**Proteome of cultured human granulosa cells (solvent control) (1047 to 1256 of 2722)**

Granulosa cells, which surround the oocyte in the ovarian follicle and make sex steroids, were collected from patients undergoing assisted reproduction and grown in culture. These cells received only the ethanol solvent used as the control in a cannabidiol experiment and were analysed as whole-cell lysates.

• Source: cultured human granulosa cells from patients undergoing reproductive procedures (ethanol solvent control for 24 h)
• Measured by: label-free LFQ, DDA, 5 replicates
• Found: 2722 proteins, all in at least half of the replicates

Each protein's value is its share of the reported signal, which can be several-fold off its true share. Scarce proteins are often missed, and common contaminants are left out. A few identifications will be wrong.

| gene name | accession | name | amount (ppm) | detected in |
| --- | --- | --- | --- | --- |
| TUBA4A | P68366 | Tubulin alpha-4A chain | 130 | 5/5 |
| ME1 | P48163 | NADP-dependent malic enzyme | 130 | 5/5 |
| PBXIP1 | Q96AQ6 | Pre-B-cell leukemia transcription factor-interacting protein 1 | 130 | 5/5 |
| MYO1C | O00159 | Unconventional myosin-Ic | 130 | 5/5 |
| SRSF9 | Q13242 | Serine/arginine-rich splicing factor 9 | 130 | 5/5 |
| TMOD3 | Q9NYL9 | Tropomodulin-3 | 130 | 5/5 |
| FIS1 | Q9Y3D6 | Mitochondrial fission 1 protein | 130 | 5/5 |
| TXNDC17 | Q9BRA2 | Thioredoxin domain-containing protein 17 | 130 | 5/5 |
| HNRNPAB | Q99729 | Heterogeneous nuclear ribonucleoprotein A/B | 130 | 5/5 |
| MAP1B | P46821 | Microtubule-associated protein 1B | 130 | 5/5 |
| SRSF2 | Q01130 | Serine/arginine-rich splicing factor 2 | 130 | 5/5 |
| GBA1 | P04062 | Lysosomal acid glucosylceramidase | 130 | 5/5 |
| ARPC1A | Q92747 | Actin-related protein 2/3 complex subunit 1A | 130 | 5/5 |
| PUF60 | Q9UHX1 | Poly(U)-binding-splicing factor PUF60 | 130 | 5/5 |
| IPO7 | O95373 | Importin-7 | 130 | 5/5 |
| ECI2 | O75521 | Enoyl-CoA delta isomerase 2 | 130 | 5/5 |
| TOMM40 | O96008 | Mitochondrial import receptor subunit TOM40 homolog | 130 | 5/5 |
| SMC1A | Q14683 | Structural maintenance of chromosomes protein 1A | 130 | 5/5 |
| UBAP2L | Q14157 | Ubiquitin-associated protein 2-like | 130 | 5/5 |
| COL4A2 | P08572 | Collagen alpha-2(IV) chain | 130 | 5/5 |
| MTPN | P58546 | Myotrophin | 130 | 5/5 |
| CYFIP1 | Q7L576 | Cytoplasmic FMR1-interacting protein 1 | 130 | 5/5 |
| EIF3F | O00303 | Eukaryotic translation initiation factor 3 subunit F | 130 | 5/5 |
| CLTB | P09497 | Clathrin light chain B | 130 | 5/5 |
| ANXA11 | P50995 | Annexin A11 | 130 | 5/5 |
| ABCF1 | Q8NE71 | ATP-binding cassette sub-family F member 1 | 130 | 5/5 |
| CYB5B | O43169 | Cytochrome b5 type B | 130 | 5/5 |
| PDAP1 | Q13442 | 28 kDa heat- and acid-stable phosphoprotein | 130 | 5/5 |
| SUGT1 | Q9Y2Z0 | Protein SGT1 homolog | 130 | 5/5 |
| BUB3 | O43684 | Mitotic checkpoint protein BUB3 | 130 | 5/5 |
| SRP9 | P49458 | Signal recognition particle 9 kDa protein | 130 | 5/5 |
| GLOD4 | Q9HC38 | Glyoxalase domain-containing protein 4 | 130 | 5/5 |
| TPP2 | P29144 | Tripeptidyl-peptidase 2 | 130 | 5/5 |
| ANXA4 | P09525 | Annexin A4 | 130 | 5/5 |
| UBQLN1 | Q9UMX0 | Ubiquilin-1 | 130 | 5/5 |
| MSI2 | Q96DH6 | RNA-binding protein Musashi homolog 2 | 130 | 5/5 |
| CD47 | Q08722 | Leukocyte surface antigen CD47 | 130 | 4/5 |
| HAGH | Q16775 | Hydroxyacylglutathione hydrolase, mitochondrial | 130 | 5/5 |
| TRA2B | P62995 | Transformer-2 protein homolog beta | 130 | 5/5 |
| BZW1 | Q7L1Q6 | eIF5-mimic protein 2 | 130 | 5/5 |
| SRI | P30626 | Sorcin | 130 | 5/5 |
| DKC1 | O60832 | H/ACA ribonucleoprotein complex subunit DKC1 | 130 | 5/5 |
| CES2 | O00748 | Cocaine esterase | 130 | 5/5 |
| RPS24 | P62847 | Small ribosomal subunit protein eS24 | 130 | 5/5 |
| NEDD8 | Q15843 | Ubiquitin-like protein NEDD8 | 130 | 5/5 |
| COPS2 | P61201 | COP9 signalosome complex subunit 2 | 130 | 5/5 |
| UBE2M | P61081 | NEDD8-conjugating enzyme Ubc12 | 130 | 5/5 |
| SARNP | P82979 | SAP domain-containing ribonucleoprotein | 130 | 5/5 |
| PCCA | P05165 | Propionyl-CoA carboxylase alpha chain, mitochondrial | 120 | 5/5 |
| SH3BGRL | O75368 | Adapter SH3BGRL | 120 | 5/5 |
| PSMB8 | P28062 | Proteasome subunit beta type-8 | 120 | 5/5 |
| NAP1L4 | Q99733 | Nucleosome assembly protein 1-like 4 | 120 | 5/5 |
| GPD2 | P43304 | Glycerol-3-phosphate dehydrogenase, mitochondrial | 120 | 5/5 |
| PAFAH1B2 | P68402 | Platelet-activating factor acetylhydrolase IB subunit alpha2 | 120 | 5/5 |
| SLC25A24 | Q6NUK1 | Mitochondrial adenyl nucleotide antiporter SLC25A24 | 120 | 5/5 |
| SACM1L | Q9NTJ5 | Phosphatidylinositol-3-phosphatase SAC1 | 120 | 5/5 |
| DAZAP1 | Q96EP5 | DAZ-associated protein 1 | 120 | 5/5 |
| SDHB | P21912 | Succinate dehydrogenase [ubiquinone] iron-sulfur subunit, mitochondrial | 120 | 5/5 |
| NEU1 | Q99519 | Sialidase-1 | 120 | 5/5 |
| BLVRB | P30043 | Flavin reductase (NADPH) | 120 | 5/5 |
| MACF1 | Q9UPN3 | Microtubule-actin cross-linking factor 1, isoforms 1/2/3/4/5 | 120 | 5/5 |
| DNAJA1 | P31689 | DnaJ homolog subfamily A member 1 | 120 | 5/5 |
| PSMD14 | O00487 | 26S proteasome non-ATPase regulatory subunit 14 | 120 | 5/5 |
| NIT2 | Q9NQR4 | Omega-amidase NIT2 | 120 | 5/5 |
| HMOX2 | P30519 | Heme oxygenase 2 | 120 | 5/5 |
| NDRG1 | Q92597 | Protein NDRG1 | 120 | 5/5 |
| HSDL1 | Q3SXM5 | Inactive hydroxysteroid dehydrogenase-like protein 1 | 120 | 5/5 |
| OAT | P04181 | Ornithine aminotransferase, mitochondrial | 120 | 5/5 |
| REEP5 | Q00765 | Receptor expression-enhancing protein 5 | 120 | 5/5 |
| ATP5ME | P56385 | ATP synthase F(0) complex subunit e, mitochondrial | 120 | 5/5 |
| NPC1 | O15118 | NPC intracellular cholesterol transporter 1 | 120 | 5/5 |
| ATP13A1 | Q9HD20 | Endoplasmic reticulum transmembrane helix translocase | 120 | 5/5 |
| ATP5MK | Q96IX5 | ATP synthase F(0) complex subunit k, mitochondrial | 120 | 5/5 |
| SLC7A5 | Q01650 | Large neutral amino acids transporter small subunit 1 | 120 | 5/5 |
| BCL2L13 | Q9BXK5 | Bcl-2-like protein 13 | 120 | 5/5 |
| FKBP11 | Q9NYL4 | Peptidyl-prolyl cis-trans isomerase FKBP11 | 120 | 5/5 |
| CDC37 | Q16543 | Hsp90 co-chaperone Cdc37 | 120 | 5/5 |
| MOV10 | Q9HCE1 | Helicase MOV-10 | 120 | 5/5 |
| STX7 | O15400 | Syntaxin-7 | 120 | 5/5 |
| PSMD7 | P51665 | 26S proteasome non-ATPase regulatory subunit 7 | 120 | 5/5 |
| MLEC | Q14165 | Malectin | 120 | 5/5 |
| SLC26A2 | P50443 | Sulfate transporter | 120 | 5/5 |
| CPSF6 | Q16630 | Cleavage and polyadenylation specificity factor subunit 6 | 120 | 5/5 |
| RALA | P11233 | Ras-related protein Ral-A | 120 | 5/5 |
| GRSF1 | Q12849 | G-rich sequence factor 1 | 120 | 5/5 |
| USP9X | Q93008 | Ubiquitin carboxyl-terminal hydrolase 9X | 120 | 5/5 |
| ACOX1 | Q15067 | Peroxisomal acyl-coenzyme A oxidase 1 | 120 | 5/5 |
| BANF1 | O75531 | Barrier-to-autointegration factor | 120 | 5/5 |
| MYO6 | Q9UM54 | Unconventional myosin-VI | 120 | 5/5 |
| PNP | P00491 | Purine nucleoside phosphorylase | 120 | 5/5 |
| MTX2 | O75431 | Metaxin-2 | 120 | 5/5 |
| FAM114A1 | Q8IWE2 | Protein NOXP20 | 120 | 5/5 |
| PRMT5 | O14744 | Protein arginine N-methyltransferase 5 | 120 | 5/5 |
| SGTA | O43765 | Small glutamine-rich tetratricopeptide repeat-containing protein alpha | 120 | 5/5 |
| TRMT10C | Q7L0Y3 | tRNA methyltransferase 10 homolog C | 120 | 5/5 |
| AKR7A2 | O43488 | Aflatoxin B1 aldehyde reductase member 2 | 120 | 5/5 |
| MFGE8 | Q08431 | Lactadherin | 120 | 5/5 |
| GYS1 | P13807 | Glycogen [starch] synthase, muscle | 120 | 5/5 |
| GLB1 | P16278 | Beta-galactosidase | 120 | 5/5 |
| PSMD8 | P48556 | 26S proteasome non-ATPase regulatory subunit 8 | 120 | 5/5 |
| NDUFS3 | O75489 | NADH dehydrogenase [ubiquinone] iron-sulfur protein 3, mitochondrial | 120 | 5/5 |
| HPRT1 | P00492 | Hypoxanthine-guanine phosphoribosyltransferase | 120 | 5/5 |
| GMPS | P49915 | GMP synthase [glutamine-hydrolyzing] | 120 | 5/5 |
| ACADSB | P45954 | Short/branched chain specific acyl-CoA dehydrogenase, mitochondrial | 120 | 5/5 |
| TPM1 | P09493 | Tropomyosin alpha-1 chain | 120 | 5/5 |
| ASS1 | P00966 | Argininosuccinate synthase | 120 | 5/5 |
| NCEH1 | Q6PIU2 | Neutral cholesterol ester hydrolase 1 | 120 | 5/5 |
| PDCD5 | O14737 | Programmed cell death protein 5 | 110 | 5/5 |
| COX7A2 | P14406 | Cytochrome c oxidase subunit 7A2, mitochondrial | 110 | 5/5 |
| PTBP3 | O95758 | Polypyrimidine tract-binding protein 3 | 110 | 5/5 |
| CTPS1 | P17812 | CTP synthase 1 | 110 | 5/5 |
| TMED4 | Q7Z7H5 | Transmembrane emp24 domain-containing protein 4 | 110 | 5/5 |
| SAMM50 | Q9Y512 | Sorting and assembly machinery component 50 homolog | 110 | 5/5 |
| KGD4 | P82909 | Alpha-ketoglutarate dehydrogenase component 4 | 110 | 5/5 |
| JPT1 | Q9UK76 | Jupiter microtubule associated homolog 1 | 110 | 5/5 |
| TUBB2A | Q13885 | Tubulin beta-2A chain | 110 | 5/5 |
| HACD3 | Q9P035 | Very-long-chain (3R)-3-hydroxyacyl-CoA dehydratase 3 | 110 | 5/5 |
| PGM3 | O95394 | Phosphoacetylglucosamine mutase | 110 | 5/5 |
| TXNDC12 | O95881 | Thioredoxin domain-containing protein 12 | 110 | 5/5 |
| NHERF1 | O14745 | Na(+)/H(+) exchange regulatory cofactor NHE-RF1 | 110 | 5/5 |
| ASAH1 | Q13510 | Acid ceramidase | 110 | 5/5 |
| VAMP3 | Q15836 | Vesicle-associated membrane protein 3 | 110 | 5/5 |
| EIF5 | P55010 | Eukaryotic translation initiation factor 5 | 110 | 5/5 |
| DDX6 | P26196 | Probable ATP-dependent RNA helicase DDX6 | 110 | 5/5 |
| MXRA7 | P84157 | Matrix-remodeling-associated protein 7 | 110 | 5/5 |
| PFAS | O15067 | Phosphoribosylformylglycinamidine synthase | 110 | 5/5 |
| PEPD | P12955 | Xaa-Pro dipeptidase | 110 | 5/5 |
| API5 | Q9BZZ5 | Apoptosis inhibitor 5 | 110 | 5/5 |
| PON2 | Q15165 | Serum paraoxonase/arylesterase 2 | 110 | 5/5 |
| HINT2 | Q9BX68 | Adenosine 5'-monophosphoramidase HINT2 | 110 | 5/5 |
| EWSR1 | Q01844 | RNA-binding protein EWS | 110 | 5/5 |
| ACSL3 | O95573 | Fatty acid CoA ligase Acsl3 | 110 | 5/5 |
| TOMM34 | Q15785 | Mitochondrial import receptor subunit TOM34 | 110 | 5/5 |
| TXNRD2 | Q9NNW7 | Thioredoxin reductase 2, mitochondrial | 110 | 5/5 |
| FTH1 | P02794 | Ferritin heavy chain | 110 | 5/5 |
| NFS1 | Q9Y697 | Cysteine desulfurase | 110 | 5/5 |
| SNX1 | Q13596 | Sorting nexin-1 | 110 | 5/5 |
| RSL1D1 | O76021 | Ribosomal L1 domain-containing protein 1 | 110 | 5/5 |
| LIN7C | Q9NUP9 | Protein lin-7 homolog C | 110 | 5/5 |
| HSD17B1 | P14061 | 17-beta-hydroxysteroid dehydrogenase type 1 | 110 | 5/5 |
| BIN1 | O00499 | Myc box-dependent-interacting protein 1 | 110 | 5/5 |
| ITGA1 | P56199 | Integrin alpha-1 | 110 | 5/5 |
| GALNT1 | Q10472 | Polypeptide N-acetylgalactosaminyltransferase 1 | 110 | 5/5 |
| DNAJC1 | Q96KC8 | DnaJ homolog subfamily C member 1 | 110 | 5/5 |
| DEFA3/DEFA1 | P59666 | Neutrophil defensin 3 | 110 | 4/5 |
| UBE2V2 | Q15819 | Ubiquitin-conjugating enzyme E2 variant 2 | 110 | 5/5 |
| CKAP5 | Q14008 | Cytoskeleton-associated protein 5 | 110 | 5/5 |
| CSRP1 | P21291 | Cysteine and glycine-rich protein 1 | 110 | 5/5 |
| SURF4 | O15260 | Surfeit locus protein 4 | 110 | 5/5 |
| NDUFA9 | Q16795 | NADH dehydrogenase [ubiquinone] 1 alpha subcomplex subunit 9, mitochondrial | 110 | 5/5 |
| NDUFS2 | O75306 | NADH dehydrogenase [ubiquinone] iron-sulfur protein 2, mitochondrial | 110 | 5/5 |
| GTF2I | P78347 | General transcription factor II-I | 110 | 5/5 |
| PRCP | P42785 | Lysosomal Pro-X carboxypeptidase | 110 | 5/5 |
| ATOX1 | O00244 | Copper transport protein ATOX1 | 110 | 5/5 |
| PCNA | P12004 | Proliferating cell nuclear antigen | 100 | 5/5 |
| GPS1 | Q13098 | COP9 signalosome complex subunit 1 | 100 | 5/5 |
| MAP1A | P78559 | Microtubule-associated protein 1A | 100 | 5/5 |
| BPNT1 | O95861 | 3'(2'),5'-bisphosphate nucleotidase 1 | 100 | 5/5 |
| DDX19A | Q9NUU7 | ATP-dependent RNA helicase DDX19A | 100 | 5/5 |
| RPS10 | P46783 | Small ribosomal subunit protein eS10 | 100 | 5/5 |
| KCTD12 | Q96CX2 | BTB/POZ domain-containing protein KCTD12 | 100 | 5/5 |
| GGH | Q92820 | Gamma-glutamyl hydrolase | 100 | 5/5 |
| SEC61B | P60468 | Protein transport protein Sec61 subunit beta | 100 | 5/5 |
| PPP1CA | P62136 | Serine/threonine-protein phosphatase PP1-alpha catalytic subunit | 100 | 5/5 |
| FLII | Q13045 | Protein flightless-1 homolog | 100 | 5/5 |
| EIF3M | Q7L2H7 | Eukaryotic translation initiation factor 3 subunit M | 100 | 5/5 |
| TOMM6 | Q96B49 | Mitochondrial import receptor subunit TOM6 homolog | 100 | 5/5 |
| OXCT1 | P55809 | Succinyl-CoA:3-ketoacid coenzyme A transferase 1, mitochondrial | 100 | 5/5 |
| RBM8A | Q9Y5S9 | RNA-binding protein 8A | 100 | 5/5 |
| HDHD5 | Q9BXW7 | Haloacid dehalogenase-like hydrolase domain-containing 5 | 100 | 5/5 |
| SAFB2 | Q14151 | Scaffold attachment factor B2 | 100 | 5/5 |
| ATP6V0D1 | P61421 | V-type proton ATPase subunit d 1 | 100 | 5/5 |
| AP3D1 | O14617 | AP-3 complex subunit delta-1 | 100 | 5/5 |
| CLPTM1 | O96005 | Putative lipid scramblase CLPTM1 | 100 | 5/5 |
| EIF2A | Q9BY44 | Eukaryotic translation initiation factor 2A | 100 | 5/5 |
| CBX5 | P45973 | Chromobox protein homolog 5 | 100 | 5/5 |
| CCAR1 | Q8IX12 | Cell division cycle and apoptosis regulator protein 1 | 100 | 5/5 |
| LXN | Q9BS40 | Latexin | 100 | 5/5 |
| PSPC1 | Q8WXF1 | Paraspeckle component 1 | 100 | 5/5 |
| PRKRA | O75569 | Interferon-inducible double-stranded RNA-dependent protein kinase activator A | 100 | 5/5 |
| TAPBP | O15533 | Tapasin | 100 | 5/5 |
| LUC7L2 | Q9Y383 | Putative RNA-binding protein Luc7-like 2 | 100 | 5/5 |
| SCAMP3 | O14828 | Secretory carrier-associated membrane protein 3 | 100 | 5/5 |
| COX6C | P09669 | Cytochrome c oxidase subunit 6C | 100 | 4/5 |
| KLC1 | Q07866 | Kinesin light chain 1 | 100 | 5/5 |
| TMEM205 | Q6UW68 | Transmembrane protein 205 | 100 | 5/5 |
| MAP2K4 | P45985 | Dual specificity mitogen-activated protein kinase kinase 4 | 99 | 5/5 |
| TM9SF2 | Q99805 | Transmembrane 9 superfamily member 2 | 99 | 5/5 |
| PTPN1 | P18031 | Tyrosine-protein phosphatase non-receptor type 1 | 99 | 5/5 |
| EIF3H | O15372 | Eukaryotic translation initiation factor 3 subunit H | 99 | 5/5 |
| DDX21 | Q9NR30 | Nucleolar RNA helicase 2 | 99 | 5/5 |
| ILVBL | A1L0T0 | 2-hydroxyacyl-CoA lyase 2 | 99 | 5/5 |
| ITGAV | P06756 | Integrin alpha-V | 99 | 5/5 |
| SNX6 | Q9UNH7 | Sorting nexin-6 | 99 | 5/5 |
| LAMTOR1 | Q6IAA8 | Ragulator complex protein LAMTOR1 | 98 | 5/5 |
| PNPT1 | Q8TCS8 | Polyribonucleotide nucleotidyltransferase 1, mitochondrial | 98 | 5/5 |
| NDUFA8 | P51970 | NADH dehydrogenase [ubiquinone] 1 alpha subcomplex subunit 8 | 98 | 5/5 |
| GK/GK3 | P32189 | Glycerol kinase | 98 | 5/5 |
| AIMP2 | Q13155 | Aminoacyl tRNA synthase complex-interacting multifunctional protein 2 | 97 | 5/5 |
| AHSA1 | O95433 | Activator of 90 kDa heat shock protein ATPase homolog 1 | 97 | 5/5 |
| CLPP | Q16740 | ATP-dependent Clp protease proteolytic subunit, mitochondrial | 97 | 5/5 |
| PCNP | Q8WW12 | PEST proteolytic signal-containing nuclear protein | 97 | 5/5 |
| STAT3 | P40763 | Signal transducer and activator of transcription 3 | 97 | 5/5 |
| OXSR1 | O95747 | Serine/threonine-protein kinase OSR1 | 97 | 5/5 |
| BAG6 | P46379 | Large proline-rich protein BAG6 | 97 | 5/5 |
| QDPR | P09417 | Dihydropteridine reductase | 97 | 5/5 |
| RALY | Q9UKM9 | RNA-binding protein Raly | 97 | 5/5 |
| MVD | P53602 | Diphosphomevalonate decarboxylase | 97 | 5/5 |
| TMED2 | Q15363 | Transmembrane emp24 domain-containing protein 2 | 97 | 5/5 |
| PLAA | Q9Y263 | Phospholipase A-2-activating protein | 96 | 5/5 |